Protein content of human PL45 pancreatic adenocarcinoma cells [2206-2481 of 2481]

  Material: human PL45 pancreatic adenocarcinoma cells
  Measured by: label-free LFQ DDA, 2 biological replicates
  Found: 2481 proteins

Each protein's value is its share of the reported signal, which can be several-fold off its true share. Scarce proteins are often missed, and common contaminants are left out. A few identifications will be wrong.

2206. MAP1S, Microtubule-associated protein 1S [8.6 ppm, found in 1 of 2]
2207. NDUFB9, NADH dehydrogenase [ubiquinone] 1 beta subcomplex subunit 9 [8.6 ppm, found in 1 of 2]
2208. CUL2, Cullin-2 [8.6 ppm, found in 1 of 2]
2209. RACGAP1, Rac GTPase-activating protein 1 [8.6 ppm, found in 1 of 2]
2210. PARD6B, Partitioning defective 6 homolog beta [8.6 ppm, found in 1 of 2]
2211. NOP14, Nucleolar protein 14 [8.5 ppm, found in 1 of 2]
2212. AFDN, Afadin [8.5 ppm, found in 1 of 2]
2213. MRPS26, Small ribosomal subunit protein mS26 [8.5 ppm, found in 1 of 2]
2214. TMEM70, Transmembrane protein 70, mitochondrial [8.5 ppm, found in 1 of 2]
2215. OSBPL8, Oxysterol-binding protein-related protein 8 [8.4 ppm, found in 1 of 2]
2216. TRIM56, E3 ubiquitin-protein ligase TRIM56 [8.4 ppm, found in 1 of 2]
2217. POLR1E, DNA-directed RNA polymerase I subunit RPA49 [8.4 ppm, found in 1 of 2]
2218. UQCC1, Ubiquinol-cytochrome c reductase complex assembly factor 1 [8.4 ppm, found in 1 of 2]
2219. BYSL, Bystin [8.4 ppm, found in 1 of 2]
2220. GTF3C4, General transcription factor 3C polypeptide 4 [8.4 ppm, found in 1 of 2]
2221. PPCS, Phosphopantothenate--cysteine ligase [8.3 ppm, found in 1 of 2]
2222. HOOK1, Protein Hook homolog 1 [8.3 ppm, found in 1 of 2]
2223. PDRG1, p53 and DNA damage-regulated protein 1 [8.3 ppm, found in 1 of 2]
2224. LSR, Lipolysis-stimulated lipoprotein receptor [8.3 ppm, found in 1 of 2]
2225. ISY1, Pre-mRNA-splicing factor ISY1 homolog [8.3 ppm, found in 1 of 2]
2226. PPP1R2/PPP1R2B, Protein phosphatase inhibitor 2 [8.3 ppm, found in 1 of 2]
2227. EIF2B2, Translation initiation factor eIF2B subunit beta [8.3 ppm, found in 1 of 2]
2228. LLPH, Protein LLP homolog [8.3 ppm, found in 1 of 2]
2229. RHPN2, Rhophilin-2 [8.3 ppm, found in 1 of 2]
2230. FUT8, Alpha-(1,6)-fucosyltransferase [8.3 ppm, found in 1 of 2]
2231. VPS26B, Vacuolar protein sorting-associated protein 26B [8.2 ppm, found in 1 of 2]
2232. DYNLT1, Dynein light chain Tctex-type 1 [8.2 ppm, found in 1 of 2]
2233. PWP1, Periodic tryptophan protein 1 homolog [8.2 ppm, found in 1 of 2]
2234. GNL3, Guanine nucleotide-binding protein-like 3 [8.1 ppm, found in 1 of 2]
2235. ERI1, 3'-5' exoribonuclease 1 [8.1 ppm, found in 1 of 2]
2236. DCXR, L-xylulose reductase [8.1 ppm, found in 1 of 2]
2237. ELP1, Elongator complex protein 1 [8.1 ppm, found in 1 of 2]
2238. KDM3B, Lysine-specific demethylase 3B [8.1 ppm, found in 1 of 2]
2239. CDK5RAP3, CDK5 regulatory subunit-associated protein 3 [8.1 ppm, found in 1 of 2]
2240. MRPL19, Large ribosomal subunit protein bL19m [8.1 ppm, found in 1 of 2]
2241. FKBP15, FK506-binding protein 15 [8 ppm, found in 1 of 2]
2242. DHX29, ATP-dependent RNA helicase DHX29 [8 ppm, found in 1 of 2]
2243. RAD23A, UV excision repair protein RAD23 homolog A [8 ppm, found in 1 of 2]
2244. HDDC2, 5'-deoxynucleotidase HDDC2 [7.9 ppm, found in 1 of 2]
2245. GNA11, Guanine nucleotide-binding protein subunit alpha-11 [7.9 ppm, found in 1 of 2]
2246. NSA2, Ribosome biogenesis protein NSA2 homolog [7.8 ppm, found in 1 of 2]
2247. ATP6V1H, V-type proton ATPase subunit H [7.8 ppm, found in 1 of 2]
2248. PTGR2, Prostaglandin reductase 2 [7.8 ppm, found in 1 of 2]
2249. NAA25, N-alpha-acetyltransferase 25, NatB auxiliary subunit [7.8 ppm, found in 1 of 2]
2250. MRPL40, Large ribosomal subunit protein mL40 [7.8 ppm, found in 1 of 2]
2251. LRRC1, Leucine-rich repeat-containing protein 1 [7.7 ppm, found in 1 of 2]
2252. GGH, Gamma-glutamyl hydrolase [7.7 ppm, found in 1 of 2]
2253. GSDMD, Gasdermin-D [7.7 ppm, found in 1 of 2]
2254. TBCE, Tubulin-specific chaperone E [7.7 ppm, found in 1 of 2]
2255. MRPL27, Large ribosomal subunit protein bL27m [7.7 ppm, found in 1 of 2]
2256. ZMYND8, MYND-type zinc finger-containing chromatin reader ZMYND8 [7.7 ppm, found in 1 of 2]
2257. ACBD6, Acyl-CoA-binding domain-containing protein 6 [7.7 ppm, found in 1 of 2]
2258. IFIH1, Interferon-induced helicase C domain-containing protein 1 [7.7 ppm, found in 1 of 2]
2259. EXOC1, Exocyst complex component 1 [7.6 ppm, found in 1 of 2]
2260. NDUFS7, NADH dehydrogenase [ubiquinone] iron-sulfur protein 7, mitochondrial [7.6 ppm, found in 1 of 2]
2261. MRPL2, Large ribosomal subunit protein uL2m [7.6 ppm, found in 1 of 2]
2262. RRP9, U3 small nucleolar RNA-interacting protein 2 [7.6 ppm, found in 1 of 2]
2263. UBE3A, Ubiquitin-protein ligase E3A [7.5 ppm, found in 1 of 2]
2264. RTF2, Replication termination factor 2 [7.5 ppm, found in 1 of 2]
2265. SMYD5, Protein-lysine N-trimethyltransferase SMYD5 [7.5 ppm, found in 1 of 2]
2266. SCYL2, SCY1-like protein 2 [7.5 ppm, found in 1 of 2]
2267. CHCHD6, MICOS complex subunit MIC25 [7.5 ppm, found in 1 of 2]
2268. RPS6KA3, Ribosomal protein S6 kinase alpha-3 [7.5 ppm, found in 1 of 2]
2269. ARFIP2, Arfaptin-2 [7.4 ppm, found in 1 of 2]
2270. Q6ZSR9, Uncharacterized protein FLJ45252 [7.4 ppm, found in 1 of 2]
2271. TBL3, Transducin beta-like protein 3 [7.4 ppm, found in 1 of 2]
2272. CAMK2G, Calcium/calmodulin-dependent protein kinase type II subunit gamma [7.3 ppm, found in 1 of 2]
2273. CSNK1D, Casein kinase I isoform delta [7.3 ppm, found in 1 of 2]
2274. FOXK1, Forkhead box protein K1 [7.3 ppm, found in 1 of 2]
2275. OXSR1, Serine/threonine-protein kinase OSR1 [7.3 ppm, found in 1 of 2]
2276. ACOX1, Peroxisomal acyl-coenzyme A oxidase 1 [7.3 ppm, found in 1 of 2]
2277. TMEM209, Transmembrane protein 209 [7.3 ppm, found in 1 of 2]
2278. PFKFB2, 6-phosphofructo-2-kinase/fructose-2,6-bisphosphatase 2 [7.3 ppm, found in 1 of 2]
2279. SMARCA4/SMARCA2, SWI/SNF-related matrix-associated actin-dependent regulator of chromatin subfamily A member 4 [7.3 ppm, found in 1 of 2]
2280. RBX1, E3 ubiquitin-protein ligase RBX1 [7.3 ppm, found in 1 of 2]
2281. TMED1, Transmembrane emp24 domain-containing protein 1 [7.3 ppm, found in 1 of 2]
2282. FAM114A1, Protein NOXP20 [7.3 ppm, found in 1 of 2]
2283. WTAP, Pre-mRNA-splicing regulator WTAP [7.3 ppm, found in 1 of 2]
2284. SLK, STE20-like serine/threonine-protein kinase [7.3 ppm, found in 1 of 2]
2285. INPP4B, Inositol polyphosphate 4-phosphatase type II [7.3 ppm, found in 1 of 2]
2286. BCKDHB, 2-oxoisovalerate dehydrogenase subunit beta, mitochondrial [7.2 ppm, found in 1 of 2]
2287. MAZ, Myc-associated zinc finger protein [7.2 ppm, found in 1 of 2]
2288. PRKACA, cAMP-dependent protein kinase catalytic subunit alpha [7.2 ppm, found in 1 of 2]
2289. MBOAT7, Membrane-bound acylglycerophosphatidylinositol O-acyltransferase MBOAT7 [7.2 ppm, found in 1 of 2]
2290. HLA-F, HLA class I histocompatibility antigen, alpha chain F [7.2 ppm, found in 1 of 2]
2291. FKBP5, Peptidyl-prolyl cis-trans isomerase FKBP5 [7.1 ppm, found in 1 of 2]
2292. VPS37B, Vacuolar protein sorting-associated protein 37B [7.1 ppm, found in 1 of 2]
2293. ORMDL3, ORM1-like protein 3 [7.1 ppm, found in 1 of 2]
2294. QSOX2, Sulfhydryl oxidase 2 [7.1 ppm, found in 1 of 2]
2295. IFIT5, Interferon-induced protein with tetratricopeptide repeats 5 [7.1 ppm, found in 1 of 2]
2296. RPS6KB1, Ribosomal protein S6 kinase beta-1 [7 ppm, found in 1 of 2]
2297. THYN1, Thymocyte nuclear protein 1 [7 ppm, found in 1 of 2]
2298. NBN, Nibrin [7 ppm, found in 1 of 2]
2299. MRPL44, Large ribosomal subunit protein mL44 [7 ppm, found in 1 of 2]
2300. SLC39A9, Zinc transporter ZIP9 [7 ppm, found in 1 of 2]
2301. STAP2, Signal-transducing adaptor protein 2 [7 ppm, found in 1 of 2]
2302. HTT, Huntingtin [7 ppm, found in 1 of 2]
2303. UBE2O, (E3-independent) E2 ubiquitin-conjugating enzyme [7 ppm, found in 1 of 2]
2304. STK4, Serine/threonine-protein kinase 4 [7 ppm, found in 1 of 2]
2305. CDKN2AIP, CDKN2A-interacting protein [7 ppm, found in 1 of 2]
2306. CHAMP1, Chromosome alignment-maintaining phosphoprotein 1 [6.9 ppm, found in 1 of 2]
2307. DDX50, ATP-dependent RNA helicase DDX50 [6.9 ppm, found in 1 of 2]
2308. SRGAP2/SRGAP2C, SLIT-ROBO Rho GTPase-activating protein 2 [6.9 ppm, found in 1 of 2]
2309. PPP2R5E, Serine/threonine-protein phosphatase 2A 56 kDa regulatory subunit epsilon isoform [6.9 ppm, found in 1 of 2]
2310. DHRS4, Dehydrogenase/reductase SDR family member 4 [6.8 ppm, found in 1 of 2]
2311. THOC2, THO complex subunit 2 [6.8 ppm, found in 1 of 2]
2312. IRF2BPL, Probable E3 ubiquitin-protein ligase IRF2BPL [6.8 ppm, found in 1 of 2]
2313. TEX10, Testis-expressed protein 10 [6.7 ppm, found in 1 of 2]
2314. TBC1D10B, TBC1 domain family member 10B [6.7 ppm, found in 1 of 2]
2315. ABHD12, Lysophosphatidylserine lipase ABHD12 [6.7 ppm, found in 1 of 2]
2316. STAG2, Cohesin subunit SA-2 [6.7 ppm, found in 1 of 2]
2317. CIAO2A, Cytosolic iron-sulfur assembly component 2A [6.7 ppm, found in 1 of 2]
2318. BRD4, Bromodomain-containing protein 4 [6.6 ppm, found in 1 of 2]
2319. DCUN1D5, DCN1-like protein 5 [6.6 ppm, found in 1 of 2]
2320. ANKHD1, Ankyrin repeat and KH domain-containing protein 1 [6.6 ppm, found in 1 of 2]
2321. DIS3, Exosome complex exonuclease RRP44 [6.6 ppm, found in 1 of 2]
2322. CASP8, Caspase-8 [6.6 ppm, found in 1 of 2]
2323. MAOA, Amine oxidase [flavin-containing] A [6.6 ppm, found in 1 of 2]
2324. ISOC1, Isochorismatase domain-containing protein 1 [6.6 ppm, found in 1 of 2]
2325. TMEM59, Transmembrane protein 59 [6.6 ppm, found in 1 of 2]
2326. SIN3A, Paired amphipathic helix protein Sin3a [6.6 ppm, found in 1 of 2]
2327. MVD, Diphosphomevalonate decarboxylase [6.6 ppm, found in 1 of 2]
2328. PCID2, PCI domain-containing protein 2 [6.5 ppm, found in 1 of 2]
2329. MRPS25, Small ribosomal subunit protein mS25 [6.5 ppm, found in 1 of 2]
2330. SKIC3, Superkiller complex protein 3 [6.5 ppm, found in 1 of 2]
2331. LAS1L, Ribosomal biogenesis protein LAS1L [6.5 ppm, found in 1 of 2]
2332. PRXL2A, Peroxiredoxin-like 2A [6.4 ppm, found in 1 of 2]
2333. AXL, Tyrosine-protein kinase receptor UFO [6.4 ppm, found in 1 of 2]
2334. OVCA2, Esterase OVCA2 [6.4 ppm, found in 1 of 2]
2335. TRMT1, tRNA (guanine(26)-N(2))-dimethyltransferase [6.3 ppm, found in 1 of 2]
2336. PALS1, Protein PALS1 [6.3 ppm, found in 1 of 2]
2337. PTTG1IP, Pituitary tumor-transforming gene 1 protein-interacting protein [6.3 ppm, found in 1 of 2]
2338. YTHDC1, YTH domain-containing protein 1 [6.3 ppm, found in 1 of 2]
2339. SPC24, Kinetochore protein Spc24 [6.2 ppm, found in 1 of 2]
2340. PPFIA1, Liprin-alpha-1 [6.2 ppm, found in 1 of 2]
2341. RAB5B, Ras-related protein Rab-5B [6.2 ppm, found in 1 of 2]
2342. SPOUT1, 28S rRNA (uridine-N(3))-methyltransferase [6.2 ppm, found in 1 of 2]
2343. EXOC5, Exocyst complex component 5 [6.2 ppm, found in 1 of 2]
2344. TRAFD1, TRAF-type zinc finger domain-containing protein 1 [6.1 ppm, found in 1 of 2]
2345. PSME3IP1, PSME3-interacting protein [6.1 ppm, found in 1 of 2]
2346. CISD3, CDGSH iron-sulfur domain-containing protein 3, mitochondrial [6.1 ppm, found in 1 of 2]
2347. MRPS12, Small ribosomal subunit protein uS12m [6 ppm, found in 1 of 2]
2348. CCNK, Cyclin-K [6 ppm, found in 1 of 2]
2349. CMSS1, Protein CMSS1 [6 ppm, found in 1 of 2]
2350. RBBP5, Retinoblastoma-binding protein 5 [6 ppm, found in 1 of 2]
2351. DERA, Deoxyribose-phosphate aldolase [5.9 ppm, found in 1 of 2]
2352. SLC4A1AP, Kanadaptin [5.9 ppm, found in 1 of 2]
2353. MED15, Mediator of RNA polymerase II transcription subunit 15 [5.9 ppm, found in 1 of 2]
2354. THOC6, THO complex subunit 6 [5.8 ppm, found in 1 of 2]
2355. PEX19, Peroxisomal biogenesis factor 19 [5.7 ppm, found in 1 of 2]
2356. BCL2L13, Bcl-2-like protein 13 [5.7 ppm, found in 1 of 2]
2357. CMTR1, Cap-specific mRNA (nucleoside-2'-O-)-methyltransferase 1 [5.7 ppm, found in 1 of 2]
2358. TMX2, Thioredoxin-related transmembrane protein 2 [5.6 ppm, found in 1 of 2]
2359. ACSL1, Long-chain-fatty-acid--CoA ligase 1 [5.6 ppm, found in 1 of 2]
2360. SPG21, Maspardin [5.6 ppm, found in 1 of 2]
2361. ZDHHC13, Palmitoyltransferase ZDHHC13 [5.6 ppm, found in 1 of 2]
2362. CHID1, Chitinase domain-containing protein 1 [5.6 ppm, found in 1 of 2]
2363. UBR7, Putative E3 ubiquitin-protein ligase UBR7 [5.5 ppm, found in 1 of 2]
2364. PRP4K, Serine/threonine-protein kinase PRP4 homolog [5.4 ppm, found in 1 of 2]
2365. ZNF148, Zinc finger protein 148 [5.3 ppm, found in 1 of 2]
2366. EIF2B5, Translation initiation factor eIF2B subunit epsilon [5.3 ppm, found in 1 of 2]
2367. SLC12A7, Solute carrier family 12 member 7 [5.3 ppm, found in 1 of 2]
2368. PATJ, InaD-like protein [5.3 ppm, found in 1 of 2]
2369. CASP4, Caspase-4 [5.2 ppm, found in 1 of 2]
2370. ENPP4, Bis(5'-adenosyl)-triphosphatase ENPP4 [5.2 ppm, found in 1 of 2]
2371. GOLGA5, Golgin subfamily A member 5 [5.2 ppm, found in 1 of 2]
2372. CD2BP2, CD2 antigen cytoplasmic tail-binding protein 2 [5.2 ppm, found in 1 of 2]
2373. AGFG2, Arf-GAP domain and FG repeat-containing protein 2 [5.1 ppm, found in 1 of 2]
2374. HGH1, Protein HGH1 homolog [5.1 ppm, found in 1 of 2]
2375. PRCC, Proline-rich protein PRCC [5.1 ppm, found in 1 of 2]
2376. DNAJC11, DnaJ homolog subfamily C member 11 [5.1 ppm, found in 1 of 2]
2377. MRPS10, Small ribosomal subunit protein uS10m [5 ppm, found in 1 of 2]
2378. DDX19B, ATP-dependent RNA helicase DDX19B [5 ppm, found in 1 of 2]
2379. FLAD1, FAD synthase [5 ppm, found in 1 of 2]
2380. POLR1A, DNA-directed RNA polymerase I subunit RPA1 [4.9 ppm, found in 1 of 2]
2381. ATP5MJ, ATP synthase F(0) complex subunit j, mitochondrial [4.9 ppm, found in 1 of 2]
2382. LYRM4, LYR motif-containing protein 4 [4.8 ppm, found in 1 of 2]
2383. PEX5, Peroxisomal targeting signal 1 receptor [4.8 ppm, found in 1 of 2]
2384. ARHGAP35, Rho GTPase-activating protein 35 [4.6 ppm, found in 1 of 2]
2385. SMPD4, Sphingomyelin phosphodiesterase 4 [4.6 ppm, found in 1 of 2]
2386. MYO1D, Unconventional myosin-Id [4.6 ppm, found in 1 of 2]
2387. HOOK2, Protein Hook homolog 2 [4.6 ppm, found in 1 of 2]
2388. CRNKL1, Crooked neck-like protein 1 [4.6 ppm, found in 1 of 2]
2389. CWC27, Spliceosome-associated protein CWC27 homolog [4.6 ppm, found in 1 of 2]
2390. NFXL1, NF-X1-type zinc finger protein NFXL1 [4.6 ppm, found in 1 of 2]
2391. AKAP8, A-kinase anchor protein 8 [4.6 ppm, found in 1 of 2]
2392. SMN1, Survival motor neuron protein [4.5 ppm, found in 1 of 2]
2393. AAGAB, Alpha- and gamma-adaptin-binding protein p34 [4.4 ppm, found in 1 of 2]
2394. BRK1, Protein BRICK1 [4.4 ppm, found in 1 of 2]
2395. SPC25, Kinetochore protein Spc25 [4.4 ppm, found in 1 of 2]
2396. ZCCHC8, Zinc finger CCHC domain-containing protein 8 [4.3 ppm, found in 1 of 2]
2397. AP1S1, AP-1 complex subunit sigma-1A [4.3 ppm, found in 1 of 2]
2398. ATE1, Arginyl-tRNA--protein transferase 1 [4.2 ppm, found in 1 of 2]
2399. RNASEH2C, Ribonuclease H2 subunit C [4.2 ppm, found in 1 of 2]
2400. BLM, RecQ-like DNA helicase BLM [4.1 ppm, found in 1 of 2]
2401. HAX1, HCLS1-associated protein X-1 [4.1 ppm, found in 1 of 2]
2402. SLFN11/SLFN13, Schlafen family member 11 [4.1 ppm, found in 1 of 2]
2403. SLC25A10, Mitochondrial dicarboxylate carrier [4 ppm, found in 1 of 2]
2404. TIMM23/TIMM23B, Mitochondrial import inner membrane translocase subunit Tim23 [4 ppm, found in 1 of 2]
2405. CCNT1, Cyclin-T1 [4 ppm, found in 1 of 2]
2406. USP24, Ubiquitin carboxyl-terminal hydrolase 24 [4 ppm, found in 1 of 2]
2407. DNAJB12, DnaJ homolog subfamily B member 12 [4 ppm, found in 1 of 2]
2408. GLMN, Glomulin [3.9 ppm, found in 1 of 2]
2409. AGPAT5, 1-acyl-sn-glycerol-3-phosphate acyltransferase epsilon [3.9 ppm, found in 1 of 2]
2410. LRRC57, Leucine-rich repeat-containing protein 57 [3.9 ppm, found in 1 of 2]
2411. BOLA3, BolA-like protein 3 [3.9 ppm, found in 1 of 2]
2412. ARHGEF28, Rho guanine nucleotide exchange factor 28 [3.9 ppm, found in 1 of 2]
2413. IBA57, Iron-sulfur cluster assembly factor IBA57, mitochondrial [3.9 ppm, found in 1 of 2]
2414. TERF2, Telomeric repeat-binding factor 2 [3.8 ppm, found in 1 of 2]
2415. RPS6KA5, Ribosomal protein S6 kinase alpha-5 [3.8 ppm, found in 1 of 2]
2416. NUP188, Nucleoporin NUP188 [3.8 ppm, found in 1 of 2]
2417. CHMP2A, Charged multivesicular body protein 2a [3.7 ppm, found in 1 of 2]
2418. SAV1, Protein salvador homolog 1 [3.7 ppm, found in 1 of 2]
2419. HINT3, Adenosine 5'-monophosphoramidase HINT3 [3.7 ppm, found in 1 of 2]
2420. UNG, Uracil-DNA glycosylase [3.4 ppm, found in 1 of 2]
2421. GPR89B/GPR89A, Golgi pH regulator B [3.4 ppm, found in 1 of 2]
2422. NOTCH2, Neurogenic locus notch homolog protein 2 [3.3 ppm, found in 1 of 2]
2423. C6orf132, Uncharacterized protein C6orf132 [3.3 ppm, found in 1 of 2]
2424. MSMO1, Methylsterol monooxygenase 1 [3.2 ppm, found in 1 of 2]
2425. ZDHHC5, Palmitoyltransferase ZDHHC5 [3.2 ppm, found in 1 of 2]
2426. DNAJC17, DnaJ homolog subfamily C member 17 [3.2 ppm, found in 1 of 2]
2427. LYN, Tyrosine-protein kinase Lyn [3.2 ppm, found in 1 of 2]
2428. SFSWAP, Splicing factor, suppressor of white-apricot homolog [3 ppm, found in 1 of 2]
2429. SLC35E1, Solute carrier family 35 member E1 [3 ppm, found in 1 of 2]
2430. FRG1, Protein FRG1 [2.9 ppm, found in 1 of 2]
2431. CDK9, Cyclin-dependent kinase 9 [2.9 ppm, found in 1 of 2]
2432. GNPAT, Dihydroxyacetone phosphate acyltransferase [2.9 ppm, found in 1 of 2]
2433. PNKD, Probable thioesterase PNKD [2.9 ppm, found in 1 of 2]
2434. METTL2B, tRNA N(3)-cytidine methyltransferase METTL2B [2.9 ppm, found in 1 of 2]
2435. VPS33A, Vacuolar protein sorting-associated protein 33A [2.9 ppm, found in 1 of 2]
2436. NSD2, Histone-lysine N-methyltransferase NSD2 [2.8 ppm, found in 1 of 2]
2437. NSUN5, 28S rRNA (cytosine-C(5))-methyltransferase [2.8 ppm, found in 1 of 2]
2438. MRPL33, Large ribosomal subunit protein bL33m [2.8 ppm, found in 1 of 2]
2439. SUZ12, Polycomb protein SUZ12 [2.7 ppm, found in 1 of 2]
2440. ZC3HC1, Zinc finger C3HC-type protein 1 [2.7 ppm, found in 1 of 2]
2441. PAK1, Serine/threonine-protein kinase PAK 1 [2.7 ppm, found in 1 of 2]
2442. EXOSC10, Exosome complex component 10 [2.7 ppm, found in 1 of 2]
2443. SYF2, Pre-mRNA-splicing factor SYF2 [2.6 ppm, found in 1 of 2]
2444. RAF1, RAF proto-oncogene serine/threonine-protein kinase [2.5 ppm, found in 1 of 2]
2445. RAMAC, RNA guanine-N7 methyltransferase activating subunit [2.5 ppm, found in 1 of 2]
2446. SURF1, Surfeit locus protein 1 [2.5 ppm, found in 1 of 2]
2447. HAUS6, HAUS augmin-like complex subunit 6 [2.5 ppm, found in 1 of 2]
2448. LDAH, Lipid droplet-associated hydrolase [2.4 ppm, found in 1 of 2]
2449. FANCM, Fanconi anemia group M protein [2.2 ppm, found in 1 of 2]
2450. RUFY2, RUN and FYVE domain-containing protein 2 [2.2 ppm, found in 1 of 2]
2451. PUM2, Pumilio homolog 2 [2.1 ppm, found in 1 of 2]
2452. EXOC6, Exocyst complex component 6 [2.1 ppm, found in 1 of 2]
2453. RBM19, Probable RNA-binding protein 19 [2.1 ppm, found in 1 of 2]
2454. REPIN1, DNA-binding protein REPIN1 [2 ppm, found in 1 of 2]
2455. JUND/JUN, Transcription factor JunD [1.9 ppm, found in 1 of 2]
2456. COX15, Heme A synthase COX15 [1.9 ppm, found in 1 of 2]
2457. RBBP6, E3 ubiquitin-protein ligase RBBP6 [1.9 ppm, found in 1 of 2]
2458. SMG1, Serine/threonine-protein kinase SMG1 [1.9 ppm, found in 1 of 2]
2459. HSP90AB4P, Putative heat shock protein HSP 90-beta 4 [1.9 ppm, found in 1 of 2]
2460. PPOX, Protoporphyrinogen oxidase [1.9 ppm, found in 1 of 2]
2461. ALG2, Alpha-1,3/1,6-mannosyltransferase ALG2 [1.8 ppm, found in 1 of 2]
2462. XPO6, Exportin-6 [1.8 ppm, found in 1 of 2]
2463. COG8, Conserved oligomeric Golgi complex subunit 8 [1.7 ppm, found in 1 of 2]
2464. NF1, Neurofibromin [1.6 ppm, found in 1 of 2]
2465. ZNF852/ZNF883/ZNF121/…, Zinc finger protein 852 [1.6 ppm, found in 1 of 2]
2466. CENPB, Major centromere autoantigen B [1.5 ppm, found in 1 of 2]
2467. PHIP, PH-interacting protein [1.4 ppm, found in 1 of 2]
2468. TMEM245, Transmembrane protein 245 [1.3 ppm, found in 1 of 2]
2469. MBNL2, Muscleblind-like protein 2 [1.3 ppm, found in 1 of 2]
2470. LGALS9/LGALS9B/LGALS9C, Galectin-9 [1.3 ppm, found in 1 of 2]
2471. RING1, E3 ubiquitin-protein ligase RING1 [1.3 ppm, found in 1 of 2]
2472. HAUS7, HAUS augmin-like complex subunit 7 [1.2 ppm, found in 1 of 2]
2473. BOD1, Biorientation of chromosomes in cell division protein 1 [1.1 ppm, found in 1 of 2]
2474. CIT, Citron Rho-interacting kinase [1.1 ppm, found in 1 of 2]
2475. BCKDK, Branched-chain alpha-ketoacid dehydrogenase kinase [1.1 ppm, found in 1 of 2]
2476. CDK5RAP1, Mitochondrial tRNA methylthiotransferase CDK5RAP1 [1.1 ppm, found in 1 of 2]
2477. COMTD1, Catechol O-methyltransferase domain-containing protein 1 [1 ppm, found in 1 of 2]
2478. CARNMT1, Carnosine N-methyltransferase [0.86 ppm, found in 1 of 2]
2479. TBC1D10A, TBC1 domain family member 10A [0.8 ppm, found in 1 of 2]
2480. SMC5, Structural maintenance of chromosomes protein 5 [0.46 ppm, found in 1 of 2]
2481. DHRS7B, Dehydrogenase/reductase SDR family member 7B [0.45 ppm, found in 1 of 2]